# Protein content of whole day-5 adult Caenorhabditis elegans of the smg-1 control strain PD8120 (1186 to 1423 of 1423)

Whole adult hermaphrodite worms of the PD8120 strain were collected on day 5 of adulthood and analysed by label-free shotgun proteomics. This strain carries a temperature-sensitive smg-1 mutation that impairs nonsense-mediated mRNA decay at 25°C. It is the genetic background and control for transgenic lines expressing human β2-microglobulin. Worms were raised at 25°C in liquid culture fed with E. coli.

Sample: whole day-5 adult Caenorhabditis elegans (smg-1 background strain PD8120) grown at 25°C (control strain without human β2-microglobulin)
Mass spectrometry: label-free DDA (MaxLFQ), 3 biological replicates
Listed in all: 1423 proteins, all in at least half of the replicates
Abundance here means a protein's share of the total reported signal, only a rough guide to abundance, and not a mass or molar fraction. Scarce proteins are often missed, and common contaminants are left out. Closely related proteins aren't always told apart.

gene_name,protein_name,abundance (ppm),found_in
ndrr-1,Protein NDRG3,78,3/3
maph-1.2,Microtubule-associated protein futsch,78,3/3
bca-1,Beta carbonic anhydrase 1,78,2/3
rab-14,Ras-related protein Rab-14,78,3/3
uggt-1,UDP-Glucose Glycoprotein glucosylTransferase,77,3/3
pph-5,Serine/threonine-protein phosphatase 5,77,3/3
gspd-1,Glucose-6-phosphate 1-dehydrogenase,77,3/3
spg-7,AFG3-like protein spg-7,77,3/3
nsf-1,Vesicle-fusing ATPase,77,3/3
nrfl-1,Na(+)/H(+) exchange regulatory cofactor-like protein nrfl-1,77,3/3
hsp-75,Histidine kinase/HSP90-like ATPase domain-containing protein,77,3/3
abcf-3,ABC transporter domain-containing protein,77,2/3
CELE_F09E5.7,PI31_Prot_N domain-containing protein,75,3/3
dcap-1,mRNA-decapping enzyme 1,75,3/3
pho-14,Histidine acid phosphatase,74,2/3
mcm-5,DNA replication licensing factor mcm-5,74,3/3
did-2,Charged multivesicular body protein 1b,74,3/3
pgam-5,"Serine/threonine-protein phosphatase Pgam5, mitochondrial",73,2/3
mak-2,MAP kinase-activated protein kinase mak-2,72,3/3
gpx-5,Glutathione peroxidase,72,2/3
dpf-4,Peptidase S9 prolyl oligopeptidase catalytic domain-containing protein,72,3/3
gln-6,glutamine synthetase,72,3/3
tbcb-1,Tubulin-specific chaperone B,72,2/3
ptp-2,Tyrosine-protein phosphatase non-receptor type ptp-2,71,2/3
ensa-1,mRNA stability protein,71,3/3
pfd-2,Prefoldin subunit 2,71,3/3
cpg-1,Chondroitin proteoglycan 1,71,3/3
aman-1,Alpha-mannosidase,71,3/3
W09H1.5,"Enoyl-[acyl-carrier-protein] reductase, mitochondrial",71,2/3
clu-1,Clustered mitochondria protein homolog,71,3/3
gop-2,GPN-loop GTPase 1,71,3/3
elc-1,Elongin-C,71,3/3
epn-1,ENTH domain-containing protein,70,3/3
C29F7.2,CHK kinase-like domain-containing protein,70,3/3
C29F7.3,UMP-CMP kinase 1,70,3/3
catp-3,Cation-transporting P-type ATPase N-terminal domain-containing protein,69,3/3
mrpl-40,Large ribosomal subunit protein mL40,69,3/3
erp-44.1,Thioredoxin domain-containing protein,69,3/3
CELE_R12E2.13,MIR domain-containing protein,69,3/3
CELE_R09H10.5,EGF-like domain-containing protein,69,3/3
CELE_T01D3.6,IgGFc-binding protein-like,69,3/3
srpa-68,Signal recognition particle subunit SRP68,69,3/3
CELE_Y47G6A.15,DUF148 domain-containing protein,69,3/3
mtr-4,mRNA transport homolog 4,69,2/3
mlc-5,Myosin-2 essential light chain,69,2/3
letm-1,Mitochondrial proton/calcium exchanger protein,68,3/3
CELE_F46C5.9,WD_REPEATS_REGION domain-containing protein,68,3/3
CELE_D1086.3,T20D4.11-like domain-containing protein,68,3/3
CELE_F20D6.11,Rieske domain-containing protein,68,3/3
ain-2,ALG-1,68,3/3
mct-4,MFS domain-containing protein,68,3/3
snx-1,PX domain-containing protein,67,3/3
klo-1,Glycoside hydrolase family 1 protein,67,3/3
klp-18,Kinesin-like protein,67,2/3
R102.4,Uncharacterized protein R102.4,66,3/3
ruvb-2,RuvB-like 2,66,3/3
cdr-4,CaDmium Responsive,66,3/3
aagr-1,P-type domain-containing protein,66,3/3
unc-32,V-type proton ATPase 116 kDa subunit a 1,66,3/3
tnc-2,"Troponin C, isoform 2",65,2/3
ctsa-2,Carboxypeptidase,65,3/3
ifet-1,Translational repressor ifet-1,64,3/3
praf-3,PRA1 family protein,64,2/3
CELE_F21D5.7,Signal recognition particle 54 kDa protein,63,3/3
F15G9.1,Uncharacterized protein F15G9.1,63,3/3
tag-273,LIM zinc-binding domain-containing protein,63,3/3
CELE_T28D6.6,Developmentally-regulated GTP-binding protein 1,63,2/3
F27D4.4,Zinc finger CCCH domain-containing protein 15 homolog,63,3/3
ntl-9,CCR4-NOT transcription complex subunit 9,62,3/3
dct-17,CUB-like domain-containing protein,62,3/3
immt-1,MICOS complex subunit MIC60-1,62,2/3
vps-35,Vacuolar protein sorting-associated protein 35,61,3/3
mppa-1,Mitochondrial-processing peptidase subunit alpha,61,3/3
ubxn-3,UBX domain-containing protein 3,61,3/3
sams-4/sams-5/sams-3,Probable S-adenosylmethionine synthase 4,61,3/3
pdhk-2,"Probable [pyruvate dehydrogenase (acetyl-transferring)] kinase, mitochondrial",61,3/3
mcm-4,DNA replication licensing factor mcm-4,61,3/3
nuc-1,Deoxyribonuclease-2,60,3/3
ebp-2,Calponin homology domain-containing protein,60,3/3
gsp-1,Serine/threonine-protein phosphatase PP1-alpha,60,3/3
C29F5.1,START domain-containing protein,60,2/3
npp-23,WD_REPEATS_REGION domain-containing protein,59,3/3
cdk-1,Cyclin-dependent kinase 1,59,3/3
uba-2,SUMO-activating enzyme subunit uba-2,59,3/3
aipl-1,Anaphase-promoting complex subunit 4-like WD40 domain-containing protein,59,3/3
CELE_F10A3.17,DUF38 domain-containing protein,58,3/3
pmp-2,Peroxisomal Membrane Protein related,58,3/3
CELE_Y55F3BR.6,SHSP domain-containing protein,58,2/3
sft-4,Surfeit locus protein 4 homolog,57,2/3
mcm-6,DNA replication licensing factor mcm-6,56,3/3
nep-17,Peptidase_M13_N domain-containing protein,56,2/3
gst-4,Glutathione S-transferase 4,56,3/3
ubxn-2,UBX domain-containing protein 2,56,3/3
cpr-1,Gut-specific cysteine proteinase,56,3/3
CELE_Y39G10AR.9,WD_REPEATS_REGION domain-containing protein,55,3/3
slc-25a10,Mitochondrial dicarboxylate carrier,55,3/3
trx-4,Thioredoxin,55,3/3
czw-1,Centromere/kinetochore protein zw10 homolog,55,3/3
stt-3,Dolichyl-diphosphooligosaccharide--protein glycosyltransferase subunit stt-3,55,3/3
emr-1,Emerin homolog 1,55,3/3
wdr-4,tRNA (guanine-N(7)-)-methyltransferase non-catalytic subunit,54,3/3
gly-5,Polypeptide N-acetylgalactosaminyltransferase 5,54,2/3
F42H10.3,LIM and SH3 domain protein F42H10.3,54,3/3
alg-1,Protein argonaute,54,3/3
istr-1,IST1 homolog,53,3/3
hsp-43,SHSP domain-containing protein,53,3/3
CELE_Y7A5A.1,Delta(24)-sterol reductase,53,2/3
ttr-7,Transthyretin-like family protein,53,3/3
CELE_W04B5.3,Galectin,53,3/3
rod-1,Kinetochore-associated protein rod-1,52,2/3
ben-1,Tubulin beta chain,52,3/3
xpo-7,Exportin-7,52,3/3
cpt-1,carnitine O-palmitoyltransferase,52,3/3
kcc-1,K+/Cl-Cotransporter,52,2/3
C33F10.14,Protein HTATIP2,52,3/3
CELE_M106.3,Prostaglandin reductase 2,52,3/3
CELE_F38B6.4,Trifunctional purine biosynthetic protein adenosine-3,52,3/3
cpn-1,CPN-1,52,2/3
erp-44.2,Endoplasmic reticulum resident protein 44.2,52,3/3
clec-266,C-type lectin domain-containing protein,51,2/3
sds-22,Protein phosphatase 1 regulatory subunit SDS22 homolog,51,3/3
let-60,Ras protein let-60,51,3/3
F25G6.8,Signal recognition particle 14 kDa protein,51,3/3
nft-1,Nitrilase and fragile histidine triad fusion protein NitFhit,51,3/3
let-418,Protein let-418,51,3/3
CELE_Y38F2AR.12,5-oxoprolinase,51,2/3
ipla-1,Intracellular phospholipase A1,51,3/3
faxc-1,GST N-terminal domain-containing protein,50,2/3
CELE_Y71H2AM.20,Serine/threonine-protein phosphatase 2A activator,50,3/3
tnt-4,"Troponin T, skeletal muscle",50,3/3
clic-1,Clathrin light chain,50,3/3
npp-13,Nuclear pore protein,50,3/3
acs-5,Long-chain-fatty-acid--CoA ligase,50,3/3
lst-4,Sorting nexin lst-4,50,3/3
hsr-9,Protein hsr-9,50,2/3
ent-2,Equilibrative nucleoside transporter 3,49,2/3
nkat-3,Kynurenine--oxoglutarate transaminase,49,3/3
egg-1,LDL receptor repeat-containing protein egg-1,49,3/3
mans-2,"Mannosyl-oligosaccharide 1,2-alpha-mannosidase mans-2",49,3/3
nuo-6,NADH dehydrogenase [ubiquinone] 1 beta subcomplex subunit 4,49,2/3
sly-1,Sec1 family domain-containing protein 1,49,3/3
atg-18,Autophagy-related protein 18,48,3/3
sto-1,Stomatin-1,48,3/3
CELE_F56D5.6,FK506-binding protein 5-like,48,3/3
hcf-1,Host cell factor homolog hcf-1,48,3/3
chch-3,MICOS complex subunit MIC19,48,3/3
cul-1,Cullin-1,48,2/3
ife-2,Eukaryotic translation initiation factor 4E-2,48,2/3
allo-1,Allophagy receptor allo-1,48,3/3
rap-1,Ras-related protein Rap-1,47,2/3
C45G9.5,Uncharacterized protein C45G9.5,47,3/3
mct-2,Major facilitator superfamily (MFS) profile domain-containing protein,47,3/3
CELE_F39B2.3,15-oxoprostaglandin 13-reductase,46,3/3
C01G10.7,"Citramalyl-CoA lyase, mitochondrial",46,2/3
mev-1,"Succinate dehydrogenase cytochrome b560 subunit, mitochondrial",46,2/3
dad-1,Dolichyl-diphosphooligosaccharide--protein glycosyltransferase subunit dad-1,46,3/3
clec-65,C-type lectin domain-containing protein,45,3/3
Y45G12B.3,"L-2-hydroxyglutarate dehydrogenase, mitochondrial",45,3/3
tax-6,Serine/threonine-protein phosphatase 2B catalytic subunit,45,3/3
kola-5,EGF-like domain-containing protein,45,2/3
sbds-1,Ribosome maturation protein SBDS,45,2/3
glh-2,ATP-dependent RNA helicase glh-2,45,3/3
spd-5,Spindle-defective protein 5,45,3/3
rme-2,EGF-like domain-containing protein,44,3/3
eelo-2,Peptidase M3A/M3B catalytic domain-containing protein,44,3/3
CELE_M01F1.4,Transmembrane protein 245,44,3/3
misc-1,Mitochondrial 2-oxoglutarate/malate carrier protein,44,3/3
kola-2,EGF-like domain-containing protein,44,2/3
emb-8,NADPH--cytochrome P450 reductase,43,3/3
ppk-2,1-phosphatidylinositol-5-phosphate 4-kinase,43,2/3
bicd-1,Protein bicaudal D homolog,42,3/3
sdz-24,OB domain-containing protein,42,3/3
fipr-21,FIP (Fungus-Induced Protein) Related,42,3/3
let-70,Ubiquitin-conjugating enzyme E2 2,41,2/3
acs-17,long-chain-fatty-acid--CoA ligase,40,2/3
scm-1,Secretory carrier-associated membrane protein,40,3/3
nxt-1,NTF2-related export protein,40,2/3
tac-1,Transforming acid coiled-coil-containing protein 1,40,2/3
gst-20,glutathione transferase,40,2/3
prp-6,Pre-mRNA-processing factor 6,40,3/3
smc-3,Structural maintenance of chromosomes protein 3,39,2/3
acox-1.1/acox-1.3/acox-1.2/…,Acyl-coenzyme A oxidase acox-1.1,39,3/3
emb-4,Intron-binding protein aquarius,39,2/3
tin-44,Probable mitochondrial import inner membrane translocase subunit tin-44,38,3/3
cdap-2,SH3 domain-containing protein,38,3/3
ivns-1,BTB domain-containing protein,38,2/3
CELE_F55B11.2,DUF19 domain-containing protein,38,3/3
CELE_F54F7.2,ZP domain-containing protein,37,3/3
zwl-1,Protein zwilch homolog,37,3/3
ttr-50,Transthyretin-like family protein,37,2/3
ckb-2,Choline kinase B2,37,3/3
CELE_T12D8.9,Protein PFC0760c-like,36,2/3
klc-2,Kinesin light chain,36,3/3
CELE_T03G6.3,Ectonucleotide pyrophosphatase/phosphodiesterase family member 6,36,2/3
dpf-3,Dipeptidyl Peptidase Four (IV) family,35,2/3
B0507.2,BRO1 domain-containing protein BROX homolog,35,3/3
CELE_F42A10.6,MD-2-related lipid-recognition domain-containing protein,35,2/3
rnp-4,RNA-binding protein rnp-4,35,3/3
lin-40,DIOX_N domain-containing protein,33,3/3
ctg-1,Protein ctg-1,33,2/3
C01A2.4,Charged multivesicular body protein 2b,33,2/3
CELE_Y54H5A.2,Protein HGH1 homolog,33,2/3
CELE_W06B4.2,N-acetyl-D-glucosamine kinase,33,2/3
lmd-3,Oxidation resistance protein 1,32,2/3
inx-13,Innexin,32,3/3
emc-1,ER membrane protein complex subunit 1,31,3/3
Y48A6B.3,Putative H/ACA ribonucleoprotein complex subunit 2-like protein,30,2/3
scav-3,Sensory neuron membrane protein 2,30,2/3
hil-4,Histone H1.4,30,3/3
T24H10.1,Putative transcription elongation factor S-II,30,3/3
rde-12,DEAD-box ATP-dependent RNA helicase rde-12,30,2/3
aagr-4,Glycoside hydrolase family 31 N-terminal domain-containing protein,29,2/3
pqn-87,MATH domain-containing protein,29,2/3
swsn-6,Actin-related protein 4,29,3/3
lem-2,LEM protein 2,29,2/3
nstp-5,UDP-galactose transporter,28,3/3
pat-3,Integrin beta pat-3,28,2/3
hecd-1,E3 ubiquitin-protein ligase hecd-1,27,2/3
CELE_K09G1.1,MARVEL domain-containing protein,26,2/3
dur-1,Dauer Up-Regulated,26,3/3
C14C10.5,Proteasome activator complex subunit 4,26,2/3
pud-3,5C820,26,2/3
icmt-1,Protein-S-isoprenylcysteine O-methyltransferase,24,2/3
csn-6,COP9 signalosome complex subunit 6,23,2/3
smg-2,Regulator of nonsense transcripts 1,22,2/3
snap-1,Alpha-soluble NSF attachment protein,21,2/3
CELE_Y25C1A.7,Yip1 domain-containing protein,21,2/3
C44E4.5,NudC domain-containing protein 1,21,2/3
elb-1,RNA polymerase II transcription factor SIII p18 subunit,20,2/3
him-1,Structural maintenance of chromosomes protein 1,20,2/3
npp-8,Nucleoporin_N domain-containing protein,19,2/3
ddp-1,Mitochondrial import inner membrane translocase subunit Tim8,16,2/3
C17C3.1,Palmitoyl-CoA hydrolase,16,2/3
yrs-2,Tyrosine--tRNA ligase,16,2/3
dgn-1,Dystroglycan 1,11,2/3
sago-1,Piwi-like protein,9.6,2/3
hil-3,Histone H1.3,7.6,2/3
tsg-101,Tumor susceptibility gene 101 protein,6.8,2/3